# MRRF, Ribosome-recycling factor, mitochondrial in Homo sapiens [Q96E11] (entries 1 to 211 of 633)

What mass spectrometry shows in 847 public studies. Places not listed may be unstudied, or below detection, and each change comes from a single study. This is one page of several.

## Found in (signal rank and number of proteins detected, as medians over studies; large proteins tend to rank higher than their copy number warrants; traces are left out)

HSMM-C3 cells; #110 of 4100 (1 study)
RH36 cells; #430 of 4300 (1 study)
trophectoderm-like cells; #690 of 8600 (1 study)
skeletal muscle myotubes; #530 of 3600 (1 study)
HSC-6 cells; #710 of 3200 (1 study)
EBC-1 cells; #900 of 5000 (2 studies, 810 to 1000)
dermal microvascular endothelial cells; #1100 of 6700 (2 studies, 370 to 1700)
colon cancer cells; #1000 of 6100 (1 study)
BeWo b30 cells; #860 of 4000 (1 study)
SCC-25 cells; #780 of 3300 (1 study)
A431 cells; #1200 of 7900 (3 studies, 1100 to 3600)
interventricular septum; #1000 of 5400 (1 study)
breast cell lines; #690 of 2300 (1 study)
KM12 cells; #1100 of 5500 (2 studies, 800 to 1300)
colon goblet cells; #1200 of 6800 (1 study)
pancreatic cancer cells; #1200 of 6300 (3 studies, 1100 to 2100)
U-87 MG cells; #1300 of 7400 (3 studies, 1200 to 2400)
RD cells; #1400 of 7700 (2 studies, 510 to 2200)
jejunal enterocytes; #1200 of 6200 (1 study)
colorectal adenoma; #1200 of 5200 (2 studies, 840 to 1500)
A2780 cells; #1400 of 7300 (3 studies, 1200 to 2900)
chorionic villus; #420 of 680 (1 study)
HaCaT cells (Homo sapiens with Human alphaherpesvirus 1); #1200 of 5800 (1 study)
Calu-3 cells; #1400 of 7400 (2 studies, 1300 to 1500)
ABC-1 cells; #960 of 3300 (1 study)
UMRC-2 cells; #810 of 2400 (1 study)
SK-MEL-239 cells; #1100 of 4700 (1 study)
LS174T cells; #1300 of 6000 (1 study)
anterior lens capsule; #1200 of 5500 (1 study)
colon organoids; #1500 of 7500 (1 study)
NCI-H23 cells; #1400 of 6100 (2 studies, 1100 to 1700)
LNCaP AI cells; #1500 of 6700 (1 study)
H460 cells; #1200 of 4800 (2 studies)
bone marrow plasma cells; #1300 of 4900 (2 studies, 720 to 1800)
transplanted colon organoids; #1200 of 4700 (1 study)
neural progenitor cells; #1600 of 7500 (2 studies, 470 to 2700)
prostate cancer cells; #1600 of 7100 (3 studies, 500 to 1600)
MCF10A cells; #1400 of 5600 (9 studies, middle half 1200 to 1600)
HCC1937 cells; #1200 of 4100 (1 study)
VCaP cells; #1500 of 6300 (2 studies, 500 to 2600)
PEO1 cells; #1500 of 6300 (1 study)
HaCaT cells; #1200 of 3900 (7 studies, 440 to 1700)
HEL cells; #1500 of 5500 (1 study)
BT-474 cells; #1500 of 5800 (4 studies, 1400 to 1600)
glioblastoma primary cells; #1100 of 3200 (1 study)
aortic smooth muscle cells; #1500 of 5300 (1 study)
keratinocytes; #1300 of 4300 (3 studies, 1200 to 2100)
Huh7 cells (Homo sapiens with MERS coronavirus); #1700 of 6900 (1 study)
KYSE-270 cells; #1800 of 8300 (1 study)
gingival epithelial cells; #690 of 1100 (1 study)
pericytes (Homo sapiens with Severe acute respiratory syndrome coronavirus 2); #1700 of 6500 (1 study)
BE(2)-C cells; #1500 of 5400 (2 studies, 1000 to 2000)
H441 cells; #1800 of 7600 (3 studies, 560 to 2400)
pericytes (Homo sapiens with Human immunodeficiency virus 1 with Severe acute respiratory syndrome coronavirus 2); #1700 of 6500 (1 study)
KCNR cells; #1900 of 8700 (1 study)
NUGC-4 cells; #1000 of 2300 (1 study)
T47D cells; #1400 of 4800 (7 studies, 850 to 1800)
intrahepatic cholangiocarcinoma cell lines; #1100 of 2700 (1 study)
Huh7 cells; #1800 of 7400 (9 studies, middle half 1600 to 2300)
H1299 cells; #1800 of 7300 (3 studies, 980 to 2200)
MAST109 cells; #2000 of 8700 (1 study)
RKO cells; #1500 of 5200 (9 studies, middle half 1200 to 1900)
MelJuSo cells; #1700 of 6700 (1 study)
SK-MEL-2 cells; #1700 of 6600 (1 study)
LS180 cells; #2300 of 11000 (1 study)
stem cell-derived islets; #1500 of 4700 (1 study)
EGI-1 cells; #1700 of 5800 (1 study)
CuFi-5 cells; #1300 of 3700 (1 study)
heart; #1400 of 4200 (3 studies, 1100 to 1900)
LM3 cells; #1600 of 5300 (1 study)
adrenal gland; #1800 of 6900 (2 studies, 1100 to 2600)
imBMEP-A cells; #1300 of 3500 (1 study)
glioblastoma stem cells; #1200 of 2900 (2 studies, 960 to 1500)
KMS-34 cells; #1500 of 4700 (1 study)
proximal tubular epithelial cells; #1800 of 6400 (1 study)
U251 cells; #1800 of 6600 (2 studies, 450 to 3200)
A549 cells (Homo sapiens with Human adenovirus C serotype 5); #1700 of 5600 (1 study)
peripheral blood leukocytes; #1400 of 4100 (1 study)
lymphoma cell lines; #2200 of 9100 (1 study)
OV231 cells; #1900 of 7200 (1 study)
glioma stem cells; #1900 of 7000 (3 studies, 1500 to 2400)
gastric cancer cell lines; #2000 of 7500 (1 study)
SCC61 cells; #1300 of 3300 (1 study)
OECM-1 cells; #1900 of 6700 (1 study)
hematopoietic stem cells; #1400 of 3500 (1 study)
PSN1 cells; #2200 of 8900 (1 study)
SK-N-SH cells (Homo sapiens with Severe acute respiratory syndrome coronavirus 2); #1600 of 4600 (1 study)
SK-BR-3 cells; #1700 of 5600 (3 studies, 1300 to 2300)
A549 cells (Homo sapiens with Influenza A virus); #1900 of 7100 (4 studies, 1300 to 2400)
bladder cancer cell lines; #1600 of 4900 (1 study)
leukemic stem/progenitor cells; #2100 of 7800 (1 study)
myocardium; #1800 of 6000 (1 study)
LNCaP cells; #1800 of 6100 (6 studies, 1100 to 3500)
HCT116 cells; #1800 of 5600 (30 studies, middle half 1500 to 2000)
Mast97 cells; #2200 of 8700 (1 study)
OVCAR-3 cells; #2200 of 8700 (2 studies, 2100 to 2300)
mammary epithelial and breast cancer cell lines; #1600 of 4300 (1 study)
left ventricle; #1700 of 5000 (5 studies, 1500 to 2300)
N/TERT-1 keratinocytes; #2000 of 6900 (1 study)
Calu-3 cells (Homo sapiens with Severe acute respiratory syndrome coronavirus 2); #2100 of 7400 (4 studies, 1400 to 3200)
epidermal keratinocytes; #1400 of 3400 (2 studies, 1100 to 1700)
GP2d cells; #1900 of 6200 (1 study)
QH cells; #1400 of 3500 (1 study)
SW1463 cells; #2300 of 8600 (1 study)
SQ20B cells; #1400 of 3200 (1 study)
A549 cells; #2000 of 6400 (25 studies, middle half 1600 to 2300)
143B cells; #1600 of 4500 (1 study)
HT-29 cells; #2200 of 8300 (4 studies, 1600 to 2800)
MDA-MB-231-LM2 cells; #1800 of 5600 (1 study)
BLM cells; #2200 of 7700 (1 study)
low-grade serous ovarian carcinoma cell lines; #1800 of 5500 (1 study)
colorectal cancer organoids; #1900 of 6200 (1 study)
Caco-2 cells; #1900 of 5700 (4 studies, 1500 to 4500)
iPSC-derived cardiomyocytes; #1900 of 6100 (4 studies, 1400 to 2500)
HEK293 cells; #2100 of 6900 (33 studies, middle half 1600 to 2700)
T-ALL cells; #2100 of 7500 (1 study)
HAP1 cells; #2100 of 7100 (11 studies, middle half 1500 to 2400)
Panc 10.05 cells; #1900 of 5500 (1 study)
intestinal organoid monolayers (Homo sapiens with microbial community); #2000 of 6300 (1 study)
MDA-MB-436 cells; #1000 of 1600 (1 study)
Huh7 cells (Homo sapiens with Severe acute respiratory syndrome coronavirus 2); #2000 of 5900 (2 studies, 1700 to 2300)
HEK293A cells; #1700 of 4400 (1 study)
Caco-2 cells (Homo sapiens with Severe acute respiratory syndrome coronavirus 2); #1900 of 5100 (4 studies, 1300 to 2400)
colon; #1700 of 4400 (5 studies, 110 to 2800)
293T cells (Homo sapiens with Severe acute respiratory syndrome coronavirus 2); #2300 of 7600 (1 study)
RERF-LC-KJ cells; #1500 of 3300 (1 study)
skin fibroblasts; #2000 of 5700 (3 studies, 890 to 2100)
Huh1 cells; #2000 of 5900 (2 studies, 1600 to 2500)
SW480 cells; #2200 of 6700 (8 studies, middle half 1400 to 2800)
mobilized peripheral blood CD34+ cells; #2400 of 8300 (1 study)
AMO-1 cells; #1700 of 3900 (2 studies, 1100 to 2200)
patient-derived tumoroids; #2200 of 6600 (1 study)
glioblastoma cells; #2200 of 6800 (4 studies, 2000 to 4100)
JSQ-3 cells; #1500 of 3300 (1 study)
HK-2 cells (Homo sapiens with Severe acute respiratory syndrome coronavirus 2); #1800 of 4300 (1 study)
right atrium; #1900 of 5200 (2 studies, 1700 to 2200)
cultured cancer cells; #2400 of 8300 (1 study)
lymphoblastoid cells; #1600 of 3600 (2 studies)
22Rv1 cells; #1900 of 5200 (7 studies, 580 to 2300)
EA.hy926 cells; #2400 of 7900 (2 studies, 1600 to 3100)
293T cells; #2300 of 7600 (1 study)
1321N1 cells; #2800 of 11000 (1 study)
pericytes; #2200 of 6500 (1 study)
DU145 cells; #2100 of 6200 (2 studies, 1500 to 2800)
limbal epithelial stem cells; #1700 of 4100 (1 study)
AsPC-1 cells; #2000 of 5300 (2 studies, 1800 to 2200)
IMR-90 cells; #2400 of 7500 (1 study)
A549-hACE2 cells (Homo sapiens with Severe acute respiratory syndrome coronavirus 2); #2300 of 6700 (1 study)
enteroids; #2200 of 6300 (1 study)
A549 cells (Homo sapiens with Severe acute respiratory syndrome coronavirus 2); #1900 of 4500 (3 studies, 1400 to 3200)
pancreas; #2200 of 6200 (3 studies, 1800 to 3200)
BT-549 cells; #2100 of 5900 (4 studies, 1700 to 3800)
occipital artery; #1800 of 4200 (1 study)
monocyte-derived macrophages; #2100 of 5700 (6 studies, 1300 to 3400)
H4 neuroglioma cells; #1600 of 3500 (1 study)
RD cells (Homo sapiens with Enterovirus A71); #1400 of 2600 (1 study)
AML cells; #2200 of 6000 (3 studies, 900 to 3500)
RPMI-8226 cells; #2200 of 6200 (2 studies, 1900 to 2500)
A549-hACE2 cells; #2300 of 6700 (1 study)
HD-MB03 cells; #1900 of 4300 (2 studies, 1300 to 2400)
AC16 cells (Homo sapiens with Severe acute respiratory syndrome coronavirus 2); #1900 of 4400 (1 study)
SD-1 cells; #2100 of 5700 (1 study)
A549 cells (Homo sapiens with Influenza B virus); #2100 of 5300 (1 study)
786-O cells; #1300 of 2200 (1 study)
WM239A cells; #2400 of 7200 (1 study)
HPAF-II cells; #2000 of 4900 (1 study)
skin organoid epidermis; #2400 of 7100 (1 study)
skeletal muscle; #1900 of 4400 (4 studies, 1200 to 2400)
pancreatic islets; #2400 of 6900 (1 study)
esophagus; #1900 of 4600 (4 studies, 1500 to 2700)
HMC3 cells; #2600 of 8100 (2 studies, 1800 to 3400)
liver metastasis; #2400 of 7000 (1 study)
SK-N-BE(2) cells; #2300 of 6600 (2 studies, 1900 to 2700)
THP-1 cells (Homo sapiens with Semliki Forest virus); #2000 of 4900 (1 study)
MFM223 and MDA-MB-231 cells; #2400 of 6900 (1 study)
blastocyst; #2200 of 5800 (1 study)
HL-60 cells; #2200 of 5800 (2 studies, 2100 to 2300)
MIA PaCa-2 cells; #2200 of 5600 (10 studies, middle half 1600 to 2700)
mature monocyte-derived dendritic cells (Homo sapiens with human herpesvirus 1); #1800 of 3800 (1 study)
breast; #2400 of 6600 (2 studies, 1800 to 2900)
MEL202 R625G-DEG cells; #2600 of 7900 (1 study)
T cells; #1900 of 4000 (5 studies, 1600 to 2300)
Huh7 cells (Homo sapiens with SARS coronavirus); #2400 of 6500 (1 study)
melanoma tumor; #1500 of 2700 (1 study)
H1975 cells; #1600 of 3000 (1 study)
U2OS cells; #2400 of 6600 (13 studies, middle half 2000 to 3000)
C-28/I2 cells; #1800 of 3800 (1 study)
induced pluripotent stem cells; #2600 of 7700 (12 studies, middle half 1700 to 3500)
HCT-15 cells; #2300 of 5900 (2 studies, 2200 to 2300)
T24 cells; #2200 of 5700 (3 studies, 1800 to 2700)
HEK293T cells; #2200 of 5700 (35 studies, middle half 1800 to 2700)
MV4-11 cells; #2400 of 6300 (6 studies, 1600 to 2700)
myotubes; #1500 of 2500 (1 study)
SK-N-BE(2)-C cells; #2100 of 4700 (1 study)
H4 cells; #2100 of 5100 (1 study)
jejunal enteroids; #2500 of 6700 (1 study)
vertebra bone marrow; #2200 of 5400 (1 study)
kidney endothelial cells; #2800 of 8500 (1 study)
temporal cortex; #2200 of 5300 (1 study)
KM12L4a cells; #2300 of 5600 (1 study)
NCI-H292 cells; #1400 of 2000 (1 study)
aortic endothelial cells; #2800 of 8600 (1 study)
intestine; #1400 of 2200 (1 study)
brain endothelial cells; #2800 of 8500 (1 study)
OMM2.3 cells; #1700 of 3300 (1 study)
iPSC-derived dopaminergic neurons; #2800 of 8800 (1 study)
SW620 cells; #2500 of 6500 (5 studies, 1500 to 4000)
SK-N-BE(2) cells (Homo sapiens with Human alphaherpesvirus 3); #2300 of 5600 (1 study)
cholangiocytes; #2600 of 7500 (1 study)
osteosarcoma cells; #2600 of 7100 (1 study)
Hs 766T cells; #1600 of 2700 (1 study)